Proteome of the 1-week-old mouse heart [1-275 of 7151]

Whole hearts were collected from C57BL/6J pups of both sexes one week after birth, after PBS perfusion to remove blood, and analysed by label-free data-independent acquisition mass spectrometry. In the first postnatal weeks the mouse heart switches from mainly glycolytic to mainly fatty-acid-based energy production as cardiomyocytes mature.

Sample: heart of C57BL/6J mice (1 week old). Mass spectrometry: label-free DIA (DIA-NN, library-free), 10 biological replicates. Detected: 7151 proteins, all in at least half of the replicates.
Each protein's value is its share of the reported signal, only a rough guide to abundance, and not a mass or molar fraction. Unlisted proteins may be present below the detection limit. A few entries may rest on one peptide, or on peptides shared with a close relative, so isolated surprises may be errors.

Myl3 (Myosin light chain 3) [P09542]: 14%; Myh6 (Myosin-6) [Q02566]: 4.3%; H4c1 (Histone H4) [P62806]: 2.8%; Fabp3 (Fatty acid-binding protein, heart) [P11404]: 2%; Tpm1 (Tropomyosin alpha-1 chain) [P58771]: 1.4%; Atp5f1b (ATP synthase F(1) complex catalytic subunit beta, mitochondrial) [P56480]: 1.4%; Myl2 (Myosin regulatory light chain 2, ventricular/cardiac muscle isoform) [P51667]: 1.1%; Hbb-bs (Beta-globin) [A8DUK4]: 1.1%; Slc25a5 (ADP/ATP translocase 2) [P51881]: 1.1%; Slc25a4 (ADP/ATP translocase 1) [P48962]: 0.94%; H3c1/H3c2 (Histone H3.1) [P68433]: 0.91%; Atp5f1a (ATP synthase F(1) complex subunit alpha, mitochondrial) [Q03265]: 0.9%; Gapdh (Glyceraldehyde-3-phosphate dehydrogenase) [P16858]: 0.86%; Hba (Hemoglobin subunit alpha) [P01942]: 0.71%; Mdh2 (Malate dehydrogenase, mitochondrial) [P08249]: 0.67%; Eef1a1 (Elongation factor 1-alpha 1) [P10126]: 0.67%; Cycs (Cytochrome c, somatic) [P62897]: 0.61%; Atp2a2 (Sarcoplasmic/endoplasmic reticulum calcium ATPase 2) [O55143]: 0.57%; H2bc18 (Histone H2B type 2-B) [Q64525]: 0.56%; Mdh1 (Malate dehydrogenase, cytoplasmic) [P14152]: 0.5%; Mtco2 (Cytochrome c oxidase subunit 2) [P00405]: 0.49%; H1-2 (Histone H1.2) [P15864]: 0.48%; Ckm (Creatine kinase M-type) [P07310]: 0.45%; Cox4i1 (Cytochrome c oxidase subunit 4 isoform 1, mitochondrial) [P19783]: 0.44%; Ywhae (14-3-3 protein epsilon) [P62259]: 0.44%; Fabp4 (Fatty acid-binding protein, adipocyte) [P04117]: 0.43%; Alb (Albumin) [P07724]: 0.4%.
Cox6c (Cytochrome c oxidase subunit 6C) [Q9CPQ1]: 0.39%; Actb (Actin, cytoplasmic 1) [P60710]: 0.39%; Aldoa (Fructose-bisphosphate aldolase A) [P05064]: 0.38%; Tnnt2 (Troponin T, cardiac muscle) [P50752]: 0.38%; Idh2 (Isocitrate dehydrogenase [NADP], mitochondrial) [P54071]: 0.36%; Acadl (Long-chain specific acyl-CoA dehydrogenase, mitochondrial) [P51174]: 0.35%; Slc25a3 (Solute carrier family 25 member 3) [Q8VEM8]: 0.35%; Vim (Vimentin) [P20152]: 0.34%; Ppia (Peptidyl-prolyl cis-trans isomerase A) [P17742]: 0.34%; Myl4 (Myosin light chain 4) [P09541]: 0.34%; Aco2 (Aconitate hydratase, mitochondrial) [Q99KI0]: 0.34%; Atp5mf (ATP synthase F(0) complex subunit f, mitochondrial) [P56135]: 0.32%; Cox5a (Cytochrome c oxidase subunit 5A, mitochondrial) [P12787]: 0.31%; H2ac4/H2ac6/H2ac7/… (Histone H2A type 1-B) [C0HKE1]: 0.31%; Cox5b (Cytochrome c oxidase subunit 5B, mitochondrial) [P19536]: 0.31%; Cox6b1 (Cytochrome c oxidase subunit 6B1) [P56391]: 0.3%; Ldha (L-lactate dehydrogenase A chain) [P06151]: 0.3%; Mb (Myoglobin) [P04247]: 0.29%; H1-4 (Histone H1.4) [P43274]: 0.29%; Acaa2 (3-ketoacyl-CoA thiolase, mitochondrial) [Q8BWT1]: 0.27%; Ndufa4 (Cytochrome c oxidase subunit NDUFA4) [Q62425]: 0.26%; Atp5pd (ATP synthase peripheral stalk subunit d, mitochondrial) [Q9DCX2]: 0.25%; Hadhb (Trifunctional enzyme subunit beta, mitochondrial) [Q99JY0]: 0.25%; Cs (Citrate synthase, mitochondrial) [Q9CZU6]: 0.25%; Hadha (Trifunctional enzyme subunit alpha, mitochondrial) [Q8BMS1]: 0.23%; Uqcrfs1 (Cytochrome b-c1 complex subunit Rieske, mitochondrial) [Q9CR68]: 0.22%; Atp5pb (ATP synthase peripheral stalk subunit b, mitochondrial) [Q9CQQ7]: 0.22%.
Ldhb (L-lactate dehydrogenase B chain) [P16125]: 0.21%; Atp5po (ATP synthase peripheral stalk subunit OSCP, mitochondrial) [Q9DB20]: 0.21%; Pkm (Pyruvate kinase PKM) [P52480]: 0.2%; Ldb3 (LIM domain-binding protein 3) [Q9JKS4]: 0.2%; Atp5f1c (ATP synthase F(1) complex subunit gamma, mitochondrial) [Q91VR2]: 0.2%; Tnni1 (Troponin I, slow skeletal muscle) [Q9WUZ5]: 0.19%; Pln (Phospholamban) [P61014]: 0.19%; Got2 (Aspartate aminotransferase, mitochondrial) [P05202]: 0.19%; Tpi1 (Triosephosphate isomerase) [P17751]: 0.18%; Tubb4b (Tubulin beta-4B chain) [P68372]: 0.18%; Actn2 (Alpha-actinin-2) [Q9JI91]: 0.18%; Hsp90ab1 (Heat shock protein HSP 90-beta) [P11499]: 0.18%; Uqcrc1 (Cytochrome b-c1 complex subunit 1, mitochondrial) [Q9CZ13]: 0.18%; Vdac1 (Non-selective voltage-gated ion channel VDAC1) [Q60932]: 0.18%; Eno3 (Beta-enolase) [P21550]: 0.17%; Tuba4a (Tubulin alpha-4A chain) [P68368]: 0.17%; Uqcrc2 (Cytochrome b-c1 complex subunit 2, mitochondrial) [Q9DB77]: 0.17%; Pygm (Glycogen phosphorylase, muscle form) [Q9WUB3]: 0.17%; Atp5f1d (ATP synthase F(1) complex subunit delta, mitochondrial) [Q9D3D9]: 0.17%; Tuba1a (Tubulin alpha-1A chain) [P68369]: 0.16%; Hspd1 (60 kDa heat shock protein, mitochondrial) [P63038]: 0.16%; Dlat (Dihydrolipoyllysine-residue acetyltransferase component of pyruvate dehydrogenase complex, mitochondrial) [Q8BMF4]: 0.16%; Atp5pf (ATP synthase peripheral stalk subunit F6, mitochondrial) [P97450]: 0.16%; Crocc2 (Ciliary rootlet coiled-coil protein 2) [F6XLV1]: 0.15%; Cyc1 (Cytochrome c1, heme protein, mitochondrial) [Q9D0M3]: 0.15%; Ahnak (AHNAK nucleoprotein (desmoyokin)) [E9Q616]: 0.15%; Pdha1 (Pyruvate dehydrogenase E1 component subunit alpha, somatic form, mitochondrial) [P35486]: 0.15%.
Acadm (Medium-chain specific acyl-CoA dehydrogenase, mitochondrial) [P45952]: 0.15%; Atp5me (ATP synthase F(0) complex subunit e, mitochondrial) [Q06185]: 0.15%; Etfa (Electron transfer flavoprotein subunit alpha, mitochondrial) [Q99LC5]: 0.15%; Ywhah (14-3-3 protein eta) [P68510]: 0.15%; Uqcrq (Cytochrome b-c1 complex subunit 8) [Q9CQ69]: 0.14%; Tnni3 (Troponin I, cardiac muscle) [P48787]: 0.14%; Vdac2 (Non-selective voltage-gated ion channel VDAC2) [Q60930]: 0.14%; H1-5 (Histone H1.5) [P43276]: 0.14%; Atp5f1e (ATP synthase F(1) complex subunit epsilon, mitochondrial) [P56382]: 0.14%; Etfb (Electron transfer flavoprotein subunit beta) [Q9DCW4]: 0.14%; Mybpc3 (Myosin-binding protein C, cardiac-type) [O70468]: 0.14%; Sdhb (Succinate dehydrogenase [ubiquinone] iron-sulfur subunit, mitochondrial) [Q9CQA3]: 0.14%; Eno1 (Alpha-enolase) [P17182]: 0.13%; Atp1a1 (Sodium/potassium-transporting ATPase subunit alpha-1) [Q8VDN2]: 0.13%; Idh3a (Isocitrate dehydrogenase [NAD] subunit alpha, mitochondrial) [Q9D6R2]: 0.13%; Hadh (Hydroxyacyl-coenzyme A dehydrogenase, mitochondrial) [Q61425]: 0.13%; Mif (Macrophage migration inhibitory factor) [P34884]: 0.13%; Des (Desmin) [P31001]: 0.13%; Hspa8 (Heat shock cognate 71 kDa protein) [P63017]: 0.13%; Rps27a (Ubiquitin-ribosomal protein eS31 fusion protein) [P62983]: 0.13%; Uqcrb (Cytochrome b-c1 complex subunit 7) [Q9D855]: 0.13%; Acadvl (Very long-chain specific acyl-CoA dehydrogenase, mitochondrial) [P50544]: 0.12%; Pgam2 (Phosphoglycerate mutase 2) [O70250]: 0.12%; Tubb5 (Tubulin beta-5 chain) [P99024]: 0.12%; Uqcr10 (Cytochrome b-c1 complex subunit 9) [Q8R1I1]: 0.12%; Sepsecs (O-phosphoseryl-tRNA(Sec) selenium transferase) [Q6P6M7]: 0.12%; Pgk1 (Phosphoglycerate kinase 1) [P09411]: 0.12%.
Fh (Fumarate hydratase, mitochondrial) [P97807]: 0.12%; Acot2 (Acyl-coenzyme A thioesterase 2, mitochondrial) [Q9QYR9]: 0.12%; Hspa5 (Endoplasmic reticulum chaperone BiP) [P20029]: 0.12%; Nme1 (Nucleoside diphosphate kinase A) [P15532]: 0.12%; Sdha (Succinate dehydrogenase [ubiquinone] flavoprotein subunit, mitochondrial) [Q8K2B3]: 0.12%; Dlst (Dihydrolipoyllysine-residue succinyltransferase component of 2-oxoglutarate dehydrogenase complex, mitochondrial) [Q9D2G2]: 0.12%; Pdhb (Pyruvate dehydrogenase E1 component subunit beta, mitochondrial) [Q9D051]: 0.11%; Uqcrh (Cytochrome b-c1 complex subunit 6, mitochondrial) [P99028]: 0.11%; Ogdh (2-oxoglutarate dehydrogenase complex component E1) [Q60597]: 0.11%; Cpt1b (Carnitine O-palmitoyltransferase 1, muscle isoform) [Q924X2]: 0.11%; Hnrnpa2b1 (Heterogeneous nuclear ribonucleoproteins A2/B1) [O88569]: 0.11%; Lgals1 (Galectin-1) [P16045]: 0.11%; Acsl1 (Long-chain-fatty-acid--CoA ligase 1) [P41216]: 0.11%; Cox7a2 (Cytochrome c oxidase subunit 7A2, mitochondrial) [P48771]: 0.11%; Pfn1 (Profilin-1) [P62962]: 0.1%; Srl (Sarcalumenin) [Q7TQ48]: 0.1%; Msn (Moesin) [P26041]: 0.1%; Myh7 (Myosin-7) [Q91Z83]: 0.1%; Ckmt2 (Creatine kinase S-type, mitochondrial) [Q6P8J7]: 0.1%; Atp5mg (ATP synthase F(0) complex subunit g, mitochondrial) [Q9CPQ8]: 0.1%; Acat1 (Acetyl-CoA acetyltransferase, mitochondrial) [Q8QZT1]: 0.1%; Hspa9 (Stress-70 protein, mitochondrial) [P38647]: 0.1%; Ak1 (Adenylate kinase isoenzyme 1) [Q9R0Y5]: 0.1%; Eef2 (Elongation factor 2) [P58252]: 0.1%; Ndufs1 (NADH-ubiquinone oxidoreductase 75 kDa subunit, mitochondrial) [Q91VD9]: 0.096%; Ttn (Titin) [A2ASS6]: 0.094%; Tnnc1 (Troponin C, slow skeletal and cardiac muscles) [P19123]: 0.094%.
Hspe1 (10 kDa heat shock protein, mitochondrial) [Q64433]: 0.093%; Ndufa13 (NADH dehydrogenase [ubiquinone] 1 alpha subcomplex subunit 13) [Q9ERS2]: 0.088%; Nme2 (Nucleoside diphosphate kinase B) [Q01768]: 0.086%; Crip2 (Cysteine-rich protein 2) [Q9DCT8]: 0.086%; Atp5mk (ATP synthase F(0) complex subunit k, mitochondrial) [Q78IK2]: 0.085%; Casq2 (Calsequestrin-2) [O09161]: 0.084%; Ndufb11 (NADH dehydrogenase [ubiquinone] 1 beta subcomplex subunit 11, mitochondrial) [O09111]: 0.084%; Prdx1 (Peroxiredoxin-1) [P35700]: 0.084%; Ndufc2 (NADH dehydrogenase [ubiquinone] 1 subunit C2) [Q9CQ54]: 0.084%; Got1 (Aspartate aminotransferase, cytoplasmic) [P05201]: 0.084%; Cryab (Alpha-crystallin B chain) [P23927]: 0.084%; Hmgcs2 (Hydroxymethylglutaryl-CoA synthase, mitochondrial) [P54869]: 0.083%; Prdx2 (Peroxiredoxin-2) [Q61171]: 0.08%; Atp5if1 (ATPase inhibitor, mitochondrial) [O35143]: 0.079%; Fabp5 (Fatty acid-binding protein 5) [Q05816]: 0.078%; Tagln2 (Transgelin-2) [Q9WVA4]: 0.078%; Ndufb8 (NADH dehydrogenase [ubiquinone] 1 beta subcomplex subunit 8, mitochondrial) [Q9D6J5]: 0.076%; Dld (Dihydrolipoyl dehydrogenase, mitochondrial) [O08749]: 0.076%; Gpi (Glucose-6-phosphate isomerase) [P06745]: 0.075%; Ckmt1 (Creatine kinase U-type, mitochondrial) [P30275]: 0.075%; Ndufb6 (NADH dehydrogenase [ubiquinone] 1 beta subcomplex subunit 6) [Q3UIU2]: 0.075%; Nnt (NAD(P) transhydrogenase, mitochondrial) [Q61941]: 0.074%; Ech1 (Delta(3,5)-Delta(2,4)-dienoyl-CoA isomerase, mitochondrial) [O35459]: 0.074%; Idh3g (Isocitrate dehydrogenase [NAD] subunit gamma 1, mitochondrial) [P70404]: 0.073%; Ndufs2 (NADH dehydrogenase [ubiquinone] iron-sulfur protein 2, mitochondrial) [Q91WD5]: 0.073%; Prdx5 (Peroxiredoxin-5, mitochondrial) [P99029]: 0.073%; Decr1 (2,4-dienoyl-CoA reductase [(3E)-enoyl-CoA-producing], mitochondrial) [Q9CQ62]: 0.073%.
Cox7c (Cytochrome c oxidase subunit 7C, mitochondrial) [P17665]: 0.072%; Mybpc2 (Myosin-binding protein C, fast-type) [Q5XKE0]: 0.071%; Ndufs8 (NADH dehydrogenase [ubiquinone] iron-sulfur protein 8, mitochondrial) [Q8K3J1]: 0.071%; Pfkm (ATP-dependent 6-phosphofructokinase, muscle type) [P47857]: 0.07%; Ndufs3 (NADH dehydrogenase [ubiquinone] iron-sulfur protein 3, mitochondrial) [Q9DCT2]: 0.07%; Cd36 (Platelet glycoprotein 4) [Q08857]: 0.07%; Ndufb1 (NADH dehydrogenase [ubiquinone] 1 beta subcomplex subunit 1) [P0DN34]: 0.07%; Anxa5 (Annexin A5) [P48036]: 0.069%; Myh4 (Myosin-4) [Q5SX39]: 0.069%; Ndufb10 (NADH dehydrogenase [ubiquinone] 1 beta subcomplex subunit 10) [Q9DCS9]: 0.068%; Sucla2 (Succinate--CoA ligase [ADP-forming] subunit beta, mitochondrial) [Q9Z2I9]: 0.068%; Sod1 (Superoxide dismutase [Cu-Zn]) [P08228]: 0.067%; Cfl1 (Cofilin-1) [P18760]: 0.067%; Tf (Serotransferrin) [Q921I1]: 0.067%; Ndufv1 (NADH dehydrogenase [ubiquinone] flavoprotein 1, mitochondrial) [Q91YT0]: 0.066%; Hnrnpa3 (Heterogeneous nuclear ribonucleoprotein A3) [Q8BG05]: 0.066%; Eif5a (Eukaryotic translation initiation factor 5A-1) [P63242]: 0.066%; Dstn (Destrin) [Q9R0P5]: 0.065%; Hsp90b1 (Endoplasmin) [P08113]: 0.064%; Ywhaz (14-3-3 protein zeta/delta) [P63101]: 0.064%; Magea6 (MAGE family member A6) [O89010]: 0.063%; Atp5mj (ATP synthase F(0) complex subunit j, mitochondrial) [P56379]: 0.062%; Sod2 (Superoxide dismutase [Mn], mitochondrial) [P09671]: 0.062%; Calm1/Calm2/Calm3 (Calmodulin-1) [P0DP26]: 0.062%; Suclg1 (Succinate--CoA ligase [ADP/GDP-forming] subunit alpha, mitochondrial) [Q9WUM5]: 0.062%; Ndufb5 (NADH dehydrogenase [ubiquinone] 1 beta subcomplex subunit 5, mitochondrial) [Q9CQH3]: 0.061%; Slc25a11 (Mitochondrial 2-oxoglutarate/malate carrier protein) [Q9CR62]: 0.061%.
H1-0 (Histone H1.0) [P10922]: 0.061%; Atp1b1 (Sodium/potassium-transporting ATPase subunit beta-1) [P14094]: 0.061%; Fhl2 (Four and a half LIM domains protein 2) [O70433]: 0.061%; Rps18 (Small ribosomal subunit protein uS13) [P62270]: 0.06%; Ndufa10 (NADH dehydrogenase [ubiquinone] 1 alpha subcomplex subunit 10, mitochondrial) [Q99LC3]: 0.059%; Prdx3 (Thioredoxin-dependent peroxide reductase, mitochondrial) [P20108]: 0.059%; Acot13 (Acyl-coenzyme A thioesterase 13) [Q9CQR4]: 0.059%; Ndufv2 (NADH dehydrogenase [ubiquinone] flavoprotein 2, mitochondrial) [Q9D6J6]: 0.059%; Rpl12 (Large ribosomal subunit protein uL11) [P35979]: 0.059%; Nipsnap2 (Protein NipSnap homolog 2) [O55126]: 0.059%; Etfdh (Electron transfer flavoprotein-ubiquinone oxidoreductase, mitochondrial) [Q921G7]: 0.058%; Idh3b (Isocitrate dehydrogenase) [Q91VA7]: 0.058%; Ndufs7 (NADH dehydrogenase [ubiquinone] iron-sulfur protein 7, mitochondrial) [Q9DC70]: 0.058%; Acads (Short-chain specific acyl-CoA dehydrogenase, mitochondrial) [Q07417]: 0.058%; Eci1 (Enoyl-CoA delta isomerase 1, mitochondrial) [P42125]: 0.057%; Ndufb3 (NADH dehydrogenase [ubiquinone] 1 beta subcomplex subunit 3) [Q9CQZ6]: 0.057%; Hk1 (Hexokinase-1) [P17710]: 0.057%; Ndufa7 (NADH dehydrogenase [ubiquinone] 1 alpha subcomplex subunit 7) [Q9Z1P6]: 0.057%; Ndufb9 (NADH dehydrogenase [ubiquinone] 1 beta subcomplex subunit 9) [Q9CQJ8]: 0.057%; Rps9 (Small ribosomal subunit protein uS4) [Q6ZWN5]: 0.057%; Arf2 (ADP-ribosylation factor 2) [Q8BSL7]: 0.057%; Ndufa9 (NADH dehydrogenase [ubiquinone] 1 alpha subcomplex subunit 9, mitochondrial) [Q9DC69]: 0.056%; Tufm (Elongation factor Tu, mitochondrial) [Q8BFR5]: 0.055%; Rpl22 (Large ribosomal subunit protein eL22) [P67984]: 0.055%; Actn4 (Alpha-actinin-4) [P57780]: 0.055%; Hspb1 (Heat shock protein beta-1) [P14602]: 0.054%; Rplp2 (Large ribosomal subunit protein P2) [P99027]: 0.054%.
Rps20 (Small ribosomal subunit protein uS10) [P60867]: 0.054%; Rps3 (Small ribosomal subunit protein uS3) [P62908]: 0.054%; Rps16 (Small ribosomal subunit protein uS9) [P14131]: 0.053%; Rps3a (Small ribosomal subunit protein eS1) [P97351]: 0.053%; Hnrnpk (Heterogeneous nuclear ribonucleoprotein K) [P61979]: 0.053%; Ndufv3 (NADH dehydrogenase [ubiquinone] flavoprotein 3, mitochondrial) [Q8BK30]: 0.053%; Myh9 (Myosin-9) [Q8VDD5]: 0.052%; Ndufs5 (NADH dehydrogenase [ubiquinone] iron-sulfur protein 5) [Q99LY9]: 0.052%; Cfl2 (Cofilin-2) [P45591]: 0.052%; Rps25 (Small ribosomal subunit protein eS25) [P62852]: 0.052%; Ndufa2 (NADH dehydrogenase [ubiquinone] 1 alpha subcomplex subunit 2) [Q9CQ75]: 0.051%; Ndufa12 (NADH dehydrogenase [ubiquinone] 1 alpha subcomplex subunit 12) [Q7TMF3]: 0.051%; Calr (Calreticulin) [P14211]: 0.051%; Vdac3 (Non-selective voltage-gated ion channel VDAC3) [Q60931]: 0.051%; Rpl27a (Large ribosomal subunit protein uL15) [P14115]: 0.05%; Serpinh1 (Serpin H1) [P19324]: 0.05%; Eif4a1 (Eukaryotic initiation factor 4A-I) [P60843]: 0.05%; Ndufa8 (NADH dehydrogenase [ubiquinone] 1 alpha subcomplex subunit 8) [Q9DCJ5]: 0.049%; Pgam1 (Phosphoglycerate mutase 1) [Q9DBJ1]: 0.049%; Myom2 (Myomesin 2) [Q14BI5]: 0.049%; Rps13 (Small ribosomal subunit protein uS15) [P62301]: 0.049%; Anxa6 (Annexin A6) [P14824]: 0.049%; Ndufs6 (NADH dehydrogenase [ubiquinone] iron-sulfur protein 6, mitochondrial) [P52503]: 0.048%; Rps21 (Small ribosomal subunit protein eS21) [Q9CQR2]: 0.048%; Rpl27 (Large ribosomal subunit protein eL27) [P61358]: 0.048%; Cox7a1 (Cytochrome c oxidase subunit 7A1, mitochondrial) [P56392]: 0.047%; Rps15a (Small ribosomal subunit protein uS8) [P62245]: 0.047%.
Hint1 (Adenosine 5'-monophosphoramidase HINT1) [P70349]: 0.047%; Rpsa (Small ribosomal subunit protein uS2) [P14206]: 0.047%; Anxa2 (Annexin A2) [P07356]: 0.047%; Ehd4 (EH domain-containing protein 4) [Q9EQP2]: 0.047%; Vcp (Transitional endoplasmic reticulum ATPase) [Q01853]: 0.047%; Ndufb7 (NADH dehydrogenase [ubiquinone] 1 beta subcomplex subunit 7) [Q9CR61]: 0.047%; Phb2 (Prohibitin-2) [O35129]: 0.046%; Rps7 (Small ribosomal subunit protein eS7) [P62082]: 0.046%; Cavin1 (Caveolae-associated protein 1) [O54724]: 0.046%; Rpl30 (Large ribosomal subunit protein eL30) [P62889]: 0.045%; Rack1 (Small ribosomal subunit protein RACK1) [P68040]: 0.045%; Tpm4 (Tropomyosin alpha-4 chain) [Q6IRU2]: 0.045%; Tubb6 (Tubulin beta-6 chain) [Q922F4]: 0.045%; Apoa1 (Apolipoprotein A-I) [Q00623]: 0.045%; Txn (Thioredoxin) [P10639]: 0.045%; Rpl13 (Large ribosomal subunit protein eL13) [P47963]: 0.045%; Dbi (Acyl-CoA-binding protein) [P31786]: 0.044%; Ckb (Creatine kinase B-type) [Q04447]: 0.044%; Immt (MICOS complex subunit Mic60) [Q8CAQ8]: 0.044%; Rpl10 (Large ribosomal subunit protein uL16) [Q6ZWV3]: 0.044%; Rpl10a (Large ribosomal subunit protein uL1) [P53026]: 0.044%; Hnrnpu (Heterogeneous nuclear ribonucleoprotein U) [Q8VEK3]: 0.043%; Oxct1 (Succinyl-CoA:3-ketoacid coenzyme A transferase 1, mitochondrial) [Q9D0K2]: 0.043%; Rpl35a (Large ribosomal subunit protein eL33) [O55142]: 0.043%; Ywhag (14-3-3 protein gamma) [P61982]: 0.043%; Prdx4 (Peroxiredoxin-4) [O08807]: 0.043%; Rpl14 (Large ribosomal subunit protein eL14) [Q9CR57]: 0.043%.
Anp32a (Acidic leucine-rich nuclear phosphoprotein 32 family member A) [O35381]: 0.042%; Rhoa (Transforming protein RhoA) [Q9QUI0]: 0.042%; Eef1a2 (Elongation factor 1-alpha 2) [P62631]: 0.042%; Ndufs4 (NADH dehydrogenase [ubiquinone] iron-sulfur protein 4, mitochondrial) [Q9CXZ1]: 0.042%; Afp (Alpha-fetoprotein) [P02772]: 0.042%.

Sarcomeric proteins lead the list, with the ventricular light chains Myl3 and Myl2, the alpha myosin heavy chain Myh6, cardiac troponin T and tropomyosin. Heart fatty acid-binding protein, long-chain acyl-CoA dehydrogenase, creatine kinase M and many respiratory chain subunits reflect the oxidative metabolism taking over in the maturing heart. Haemoglobin and albumin remain detectable despite perfusion.